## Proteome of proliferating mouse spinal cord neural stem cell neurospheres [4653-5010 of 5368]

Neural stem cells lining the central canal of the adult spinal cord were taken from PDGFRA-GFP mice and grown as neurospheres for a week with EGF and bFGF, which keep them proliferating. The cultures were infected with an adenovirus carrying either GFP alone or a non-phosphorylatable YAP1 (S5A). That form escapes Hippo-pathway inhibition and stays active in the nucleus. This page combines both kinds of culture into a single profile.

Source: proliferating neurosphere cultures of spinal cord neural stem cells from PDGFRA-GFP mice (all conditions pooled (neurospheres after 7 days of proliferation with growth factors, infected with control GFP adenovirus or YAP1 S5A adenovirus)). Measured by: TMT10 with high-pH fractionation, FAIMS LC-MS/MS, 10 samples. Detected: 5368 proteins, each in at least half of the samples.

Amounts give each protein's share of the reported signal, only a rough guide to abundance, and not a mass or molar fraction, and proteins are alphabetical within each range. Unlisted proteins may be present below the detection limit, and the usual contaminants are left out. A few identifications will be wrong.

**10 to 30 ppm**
* Add2 Beta-adducin
* Amer2 APC membrane recruitment protein 2
* Arfip2 Arfaptin-2
* Axl Tyrosine-protein kinase receptor UFO
* Bicd1 Protein bicaudal D homolog 1
* Bloc1s5 Biogenesis of lysosome-related organelles complex 1 subunit 5
* Brcc3 Lys-63-specific deubiquitinase BRCC36
* Cdk8/Cdk19 Cyclin-dependent kinase 8
* Chst2 Carbohydrate sulfotransferase 2
* Cox20 Cytochrome c oxidase assembly protein COX20, mitochondrial
* Crmp1 Dihydropyrimidinase-related protein 1
* Cth Cystathionine gamma-lyase
* Cyp4f16 Cytochrome P450 CYP4F16
* Dnajb5 DnaJ homolog subfamily B member 5
* Ears2 Nondiscriminating glutamyl-tRNA synthetase EARS2, mitochondrial
* Emc6 ER membrane protein complex subunit 6
* Eri1 3'-5' exoribonuclease 1
* Ezh2 Histone-lysine N-methyltransferase EZH2
* Fbxw11/Btrc F-box/WD repeat-containing protein 11
* Fkbp10 Peptidyl-prolyl cis-trans isomerase FKBP10
* Galnt7 N-acetylgalactosaminyltransferase 7
* Gatb Glutamyl-tRNA(Gln) amidotransferase subunit B, mitochondrial
* Hs1bp3 HCLS1-binding protein 3
* Ifrd1 Interferon-related developmental regulator 1
* Ina Alpha-internexin
* Kif22 Kinesin-like protein KIF22
* L2hgdh L-2-hydroxyglutarate dehydrogenase, mitochondrial
* Ldlrap1 Low density lipoprotein receptor adapter protein 1
* Lgals9 Galectin-9
* Lhpp Phospholysine phosphohistidine inorganic pyrophosphate phosphatase
* Mark4 MAP/microtubule affinity-regulating kinase 4
* Meaf6 Chromatin modification-related protein MEAF6
* Mettl16 RNA N(6)-adenosine-methyltransferase METTL16
* Mt2 Metallothionein-2
* Negr1 Neuronal growth regulator 1
* Olfm2 Noelin-2
* Osbpl3 Oxysterol-binding protein-related protein 3
* Phf10 PHD finger protein 10
* Phip PH-interacting protein
* Plxnb1 Plexin-B1
* Ptges3l Putative protein PTGES3L
* Ptpn9 Tyrosine-protein phosphatase non-receptor type 9
* Pus7l Pseudouridylate synthase PUS7L
* R3hdm1 R3H domain containing 1
* Samd4b Protein Smaug homolog 2
* Sdcbp Syntenin-1
* Sde2 Splicing regulator SDE2
* Sik3 Serine/threonine-protein kinase SIK3
* Slc39a10 Zinc transporter ZIP10
* Sox3/Sox21/Sox1 Transcription factor SOX-3
* Srebf2 Sterol regulatory element-binding protein 2
* Ssbp3 Single-stranded DNA-binding protein 3
* Sts Steryl-sulfatase
* Stx18 Syntaxin-18
* Tbl1x F-box-like/WD repeat-containing protein TBL1X
* Tmcc3 Transmembrane and coiled-coil domain protein 3
* Tmem120a Transmembrane protein 120A
* Tmem259 Membralin
* Tsr2 Pre-rRNA-processing protein TSR2 homolog
* Uap1 UDP-N-acetylhexosamine pyrophosphorylase
* Ube2w Ubiquitin-conjugating enzyme E2 W
* Uevld Ubiquitin-conjugating enzyme E2 variant 3
* Uvrag UV radiation resistance-associated protein
* Vezt Vezatin
* Yipf5 Protein YIPF5

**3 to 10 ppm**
* Abl2 Tyrosine-protein kinase ABL2
* Acbd6 Acyl-CoA-binding domain-containing protein 6
* Acot11 Acyl-coenzyme A thioesterase 11
* Acss1 Acetyl-coenzyme A synthetase 2-like, mitochondrial
* Acy3 N-acyl-aromatic-L-amino acid amidohydrolase (carboxylate-forming)
* Adam17 Disintegrin and metalloproteinase domain-containing protein 17
* Adcy6 Adenylate cyclase type 6
* Aida Axin interactor, dorsalization-associated protein
* Aldh3b1/Aldh3b2/Aldh3b3 Aldehyde dehydrogenase family 3 member B1
* Alg3 Dol-P-Man:Man(5)GlcNAc(2)-PP-Dol alpha-1,3-mannosyltransferase
* Alkbh3 Alpha-ketoglutarate-dependent dioxygenase alkB homolog 3
* Ampd3 AMP deaminase 3
* Apoe Apolipoprotein E
* Arhgap29 Rho GTPase-activating protein 29
* Arhgap32 Rho GTPase-activating protein 32
* Arih2 E3 ubiquitin-protein ligase ARIH2
* Ark2n Protein ARK2N
* Arl8b ADP-ribosylation factor-like protein 8B
* As3mt Arsenite methyltransferase
* Atg16l1 Autophagy-related protein 16-1
* Atp11c Phospholipid-transporting ATPase 11C
* Atp1a2 Sodium/potassium-transporting ATPase subunit alpha-2
* Atxn1l Ataxin-1-like
* Aurka Aurora kinase A
* Aven Cell death regulator Aven
* Avl9 Late secretory pathway protein AVL9 homolog
* B2m Beta-2-microglobulin
* Bcl10 B-cell lymphoma/leukemia 10
* Bltp3a Bridge-like lipid transfer protein family member 3A
* Brat1 Integrator complex assembly factor BRAT1
* Brca1 Breast cancer type 1 susceptibility protein homolog
* Bub1 Mitotic checkpoint serine/threonine-protein kinase BUB1
* Cacng8 Voltage-dependent calcium channel gamma-8 subunit
* Cactin Splicing factor Cactin
* Cadm3 Cell adhesion molecule 3
* Camkk2 Calcium/calmodulin-dependent protein kinase kinase 2
* Caskin1 Caskin-1
* Casp6 Caspase-6
* Cc2d1a Coiled-coil and C2 domain-containing protein 1A
* Ccdc102a Coiled-coil domain-containing protein 102A
* Cd99l2 CD99 antigen-like protein 2
* Cdan1 Codanin-1
* Cdk16 Cyclin-dependent kinase 16
* Cdk5rap2 CDK5 regulatory subunit-associated protein 2
* Cdkal1 Threonylcarbamoyladenosine tRNA methylthiotransferase
* Chd7 Chromodomain-helicase-DNA-binding protein 7
* Ciao2b Cytosolic iron-sulfur assembly component 2B
* Cisd3 CDGSH iron-sulfur domain-containing protein 3, mitochondrial
* Clptm1l Lipid scramblase CLPTM1L
* Cmtm4 CKLF-like MARVEL transmembrane domain-containing protein 4
* Coa3 Cytochrome c oxidase assembly factor 3 homolog, mitochondrial
* Cog8 Conserved oligomeric Golgi complex subunit 8
* Coq10b Coenzyme Q-binding protein COQ10 homolog B, mitochondrial
* Coro2b Coronin-2B
* Cracd Capping protein-inhibiting regulator of actin dynamics
* Cryl1 Lambda-crystallin homolog
* Csnk1e Casein kinase I isoform epsilon
* Ctu2 Cytoplasmic tRNA 2-thiolation protein 2
* Ddx49 Probable ATP-dependent RNA helicase DDX49
* Derl1 Derlin-1
* Dhx8 ATP-dependent RNA helicase DHX8
* Dohh Deoxyhypusine hydroxylase
* Dop1a Protein DOP1A
* Dph1 2-(3-amino-3-carboxypropyl)histidine synthase subunit 1
* Dpp7 Dipeptidyl peptidase 2
* DSCC1 Sister chromatid cohesion protein DCC1
* Dvl3 Segment polarity protein dishevelled homolog DVL-3
* Efhd2 EF-hand domain-containing protein D2
* Efr3a/Efr3b Protein EFR3 homolog A
* Egln1 Egl nine homolog 1
* Elapor2 Endosome/lysosome-associated apoptosis and autophagy regulator family member 2
* Endod1 Endonuclease domain-containing 1 protein
* Enpp5 Ectonucleotide pyrophosphatase/phosphodiesterase family member 5
* Ensa Alpha-endosulfine
* Entpd5 Ectonucleoside triphosphate diphosphohydrolase 5
* Ess2 Splicing factor ESS-2 homolog
* Exoc6 Exocyst complex component 6
* F8a1 40-kDa huntingtin-associated protein
* Fam118b Protein FAM118B
* Fam76b Protein FAM76B
* Fbh1 F-box DNA helicase 1
* Fbxw8 F-box/WD repeat-containing protein 8
* Fibp Acidic fibroblast growth factor intracellular-binding protein
* Frmd6 FERM domain-containing protein 6
* Fsaf1 40S small subunit processome assembly factor 1
* Galnt17 Polypeptide N-acetylgalactosaminyltransferase 17
* Gfer FAD-linked sulfhydryl oxidase ALR
* Gins1 DNA replication complex GINS protein PSF1
* Glce D-glucuronyl C5-epimerase
* Golph3l Golgi phosphoprotein 3-like
* Gpc6 Glypican-6
* Grm5 Metabotropic glutamate receptor 5
* Gsdme Gasdermin-E
* Gxylt1 Glucoside xylosyltransferase 1
* Hdhd5 Haloacid dehalogenase-like hydrolase domain-containing 5
* Hira Protein HIRA
* Hoxa10 Homeobox protein Hox-A10
* Ift25 Intraflagellar transport protein 25 homolog
* Ift74 Intraflagellar transport protein 74 homolog
* Ift81 Intraflagellar transport protein 81 homolog
* Incenp Inner centromere protein
* Inpp5a Inositol polyphosphate-5-phosphatase A
* Irf2 Interferon regulatory factor 2
* Kansl2 KAT8 regulatory NSL complex subunit 2
* Kdm5b Lysine-specific demethylase 5B
* Kif13b Kinesin family member 13B
* Kmt2a Histone-lysine N-methyltransferase 2A
* Limch1 LIM and calponin homology domains-containing protein 1
* Lrba Lipopolysaccharide-responsive and beige-like anchor protein
* Lrrc14 Leucine-rich repeat-containing protein 14
* Lrrc8a Volume-regulated anion channel subunit LRRC8A
* Ltv1 Protein LTV1 homolog
* Lyplal1 Lysophospholipase-like protein 1
* Magee1 Melanoma-associated antigen E1
* Manba Beta-mannosidase
* Mau2 MAU2 chromatid cohesion factor homolog
* Mcam Cell surface glycoprotein MUC18
* Mettl1 tRNA (guanine-N(7)-)-methyltransferase
* Mettl15 12S rRNA N(4)-cytidine methyltransferase METTL15
* Mettl5 rRNA N(6)-adenosine-methyltransferase METTL5
* Mib1 E3 ubiquitin-protein ligase MIB1
* Mindy4 Probable ubiquitin carboxyl-terminal hydrolase MINDY-4
* Mipep Mitochondrial intermediate peptidase
* Mme Neprilysin
* Mphosph8 M-phase phosphoprotein 8
* Mrm3 rRNA methyltransferase 3, mitochondrial
* Mrpl35 Large ribosomal subunit protein bL35m
* Mrpl40 Large ribosomal subunit protein mL40
* Mrps18a Large ribosomal subunit protein mL66
* Mrs2 Magnesium transporter MRS2 homolog, mitochondrial
* Mta3 Metastasis-associated protein MTA3
* Mtcl3 Microtubule cross-linking factor 3
* Mthfs 5-formyltetrahydrofolate cyclo-ligase
* Mtmr3 Phosphatidylinositol-3,5-bisphosphate 3-phosphatase MTMR3
* Myh2/Myh8/Myh1/… Myosin-2
* Nadk NAD kinase
* Nckipsd NCK-interacting protein with SH3 domain
* Ncoa2 Nuclear receptor coactivator 2
* Ndc80 Kinetochore protein NDC80 homolog
* Ndrg2 Protein NDRG2
* Ndst1 Bifunctional heparan sulfate N-deacetylase/N-sulfotransferase 1
* Ndufv3 NADH dehydrogenase [ubiquinone] flavoprotein 3, mitochondrial
* Neo1 Neogenin
* Nexn Nexilin
* Nfatc2ip NFATC2-interacting protein
* Nfkbib NF-kappa-B inhibitor beta
* Nhsl1 NHS-like protein 1
* Nle1 Notchless protein homolog 1
* Nol7 U3 small nucleolar RNA-associated protein NOL7
* Nradd Death domain-containing membrane protein NRADD
* Nras GTPase NRas
* Nsmce1 Non-structural maintenance of chromosomes element 1 homolog
* Nsmce2 E3 SUMO-protein ligase NSE2
* Ntan1 Protein N-terminal asparagine amidohydrolase
* Nubpl Iron-sulfur cluster transfer protein NUBPL
* Nudt16l1 Tudor-interacting repair regulator protein
* Nuf2 Kinetochore protein Nuf2
* Orc4 Origin recognition complex subunit 4
* Osbpl5 Oxysterol-binding protein-related protein 5
* Pank4 4'-phosphopantetheine phosphatase
* Pask PAS domain-containing serine/threonine-protein kinase
* Pcnt Pericentrin
* Pdcd2 Programmed cell death protein 2
* Pdxp Chronophin
* Pex16 Peroxisomal membrane protein PEX16
* Pex7 Peroxisomal targeting signal 2 receptor
* Phf21a PHD finger protein 21A
* Pi4ka Phosphatidylinositol 4-kinase alpha
* Pigu GPI-anchor transamidase component PIGU
* Pimreg Protein PIMREG
* Pip4k2c Phosphatidylinositol 5-phosphate 4-kinase type-2 gamma
* Pisd Phosphatidylserine decarboxylase proenzyme, mitochondrial
* Pitpnc1 Cytoplasmic phosphatidylinositol transfer protein 1
* Pja2 E3 ubiquitin-protein ligase Praja-2
* Plaur Urokinase plasminogen activator surface receptor
* Plcb1 1-phosphatidylinositol 4,5-bisphosphate phosphodiesterase beta-1
* Plcd4 1-phosphatidylinositol 4,5-bisphosphate phosphodiesterase delta-4
* Plekhf1 Pleckstrin homology domain-containing family F member 1
* Plk2 Serine/threonine-protein kinase PLK2
* Pnisr Arginine/serine-rich protein PNISR
* Polr1b DNA-directed RNA polymerase I subunit RPA2
* Polr3f DNA-directed RNA polymerase III subunit RPC6
* Ppip5k2/Ppip5k1 Inositol hexakisphosphate and diphosphoinositol-pentakisphosphate kinase 2
* Ppp4r3b Serine/threonine-protein phosphatase 4 regulatory subunit 3B
* Ppp6r2 Serine/threonine-protein phosphatase 6 regulatory subunit 2
* Prune2 Protein prune homolog 2
* Ptpn13 Tyrosine-protein phosphatase non-receptor type 13
* Ptprj Receptor-type tyrosine-protein phosphatase eta
* Ptprs Receptor-type tyrosine-protein phosphatase S
* Pusl1 tRNA pseudouridine synthase-like 1
* Q3U6N9 UPF0488 protein C8orf33 homolog
* Q8K207 Uncharacterized protein C1orf21 homolog
* Q8R3Y5 Uncharacterized protein C19orf47 homolog
* Rab29 Ras-related protein Rab-7L1
* Rabac1 Prenylated Rab acceptor protein 1
* Rabgef1 Rab5 GDP/GTP exchange factor
* Ralgps2 Ras-specific guanine nucleotide-releasing factor RalGPS2
* Recql ATP-dependent DNA helicase Q1
* Reep2 Receptor expression-enhancing protein 2
* Rell1 RELT-like protein 1
* Reps2 RalBP1-associated Eps domain-containing protein 2
* Rhbdd1 Rhomboid-related protein 4
* Rhoq Rho-related GTP-binding protein RhoQ
* Ric8a Chaperone Ric-8A
* Rictor Rapamycin-insensitive companion of mTOR
* Rnf185 E3 ubiquitin-protein ligase RNF185
* Rpp25l Ribonuclease P protein subunit p25-like protein
* Rpp40 Ribonuclease P protein subunit p40
* Rsrc2 Arginine/serine-rich coiled-coil protein 2
* Rtkn Rhotekin
* Rwdd4 RWD domain-containing protein 4
* Scap Sterol regulatory element-binding protein cleavage-activating protein
* Scaper S phase cyclin A-associated protein in the ER
* Scly Selenocysteine lyase
* Sdad1 Protein SDA1 homolog
* Selenoo Protein adenylyltransferase SelO, mitochondrial
* Sema3c Semaphorin-3C
* Senp6 Sentrin-specific protease 6
* Senp7 Sentrin-specific protease 7
* Setd6 N-lysine methyltransferase SETD6
* Sez6l Seizure 6-like protein
* Sfxn5 Sideroflexin-5
* Sin3b Paired amphipathic helix protein Sin3b
* Slain2 SLAIN motif-containing protein 2
* Slc25a46 Mitochondrial outer membrane protein SLC25A46
* Slc2a3 Solute carrier family 2, facilitated glucose transporter member 3
* Slc30a1 Proton-coupled zinc antiporter SLC30A1
* Slc9a6 Sodium/hydrogen exchanger 6
* Slc9a7 Sodium/hydrogen exchanger 7
* Smarcd2 SWI/SNF-related matrix-associated actin-dependent regulator of chromatin subfamily D member 2
* Smg6 Telomerase-binding protein EST1A
* Smndc1 Survival of motor neuron-related-splicing factor 30
* Smoc1 SPARC-related modular calcium-binding protein 1
* Smtn Smoothelin
* Snf8 Vacuolar-sorting protein SNF8
* Sowahc Ankyrin repeat domain-containing protein SOWAHC
* Spag5 Sperm-associated antigen 5
* Spice1 Spindle and centriole-associated protein 1
* Spire1 Protein spire homolog 1
* Srpk2 SRSF protein kinase 2
* St8sia2 Alpha-2,8-sialyltransferase 8B
* Stk11 Serine/threonine-protein kinase STK11
* Stk16 Serine/threonine-protein kinase 16
* Stk25 Serine/threonine-protein kinase 25
* Stk38l Serine/threonine-protein kinase 38-like
* Strada STE20-related kinase adapter protein alpha
* Surf2 Surfeit locus protein 2
* Tango6 Transport and Golgi organization protein 6 homolog
* Tbc1d23 TBC1 domain family member 23
* Tbc1d5 TBC1 domain family member 5
* Tcp11l1 T-complex protein 11-like protein 1
* Tent4b Terminal nucleotidyltransferase 4B
* Tle3 Transducin-like enhancer protein 3
* Tma16 Translation machinery-associated protein 16
* Tmem181a Transmembrane protein 181A
* Tmem230 Transmembrane protein 230
* Traf2 TNF receptor-associated factor 2
* Trim59 Tripartite motif-containing protein 59
* Trmt5 tRNA (guanine(37)-N(1))-methyltransferase
* Trmt61a tRNA (adenine(58)-N(1))-methyltransferase catalytic subunit TRMT61A
* Ttc28 Tetratricopeptide repeat protein 28
* Ttc9 Tetratricopeptide repeat protein 9A
* Ttf2 Transcription termination factor 2
* Tuba1c Tubulin alpha-1C chain
* Tut1 Speckle targeted PIP5K1A-regulated poly(A) polymerase
* Tvp23b Golgi apparatus membrane protein TVP23 homolog B
* Twnk Twinkle mtDNA helicase
* Txndc15 Thioredoxin domain-containing protein 15
* Txndc16 Thioredoxin domain-containing protein 16
* Tyw5 tRNA wybutosine-synthesizing protein 5
* Ube2r2 Ubiquitin-conjugating enzyme E2 R2
* Unc119 Protein unc-119 homolog A
* Unk RING finger protein unkempt homolog
* Usp11 Ubiquitin carboxyl-terminal hydrolase 11
* Usp34 Ubiquitin carboxyl-terminal hydrolase 34
* Vamp4 Vesicle-associated membrane protein 4
* Vcan Versican core protein
* Vhl von Hippel-Lindau disease tumor suppressor
* Vps16 Vacuolar protein sorting-associated protein 16 homolog
* Vti1a Vesicle transport through interaction with t-SNAREs homolog 1A
* Wdr45 WD repeat domain phosphoinositide-interacting protein 4
* Wdr59 GATOR2 complex protein WDR59
* Wdr91 WD repeat-containing protein 91
* Ythdc2 3'-5' RNA helicase YTHDC2
* Zcchc24 Zinc finger CCHC domain-containing protein 24
* Zdhhc20 Palmitoyltransferase ZDHHC20
* Zfp763 Zinc finger protein 763
* Zfyve9 Zinc finger FYVE domain-containing protein
* Zmynd11 Zinc finger MYND domain-containing protein 11
* Znf143 Zinc finger protein 143
* Znf668 Zinc finger protein 668
* Zscan21 Zinc finger and SCAN domain-containing protein 21
* Zyg11b Protein zyg-11 homolog B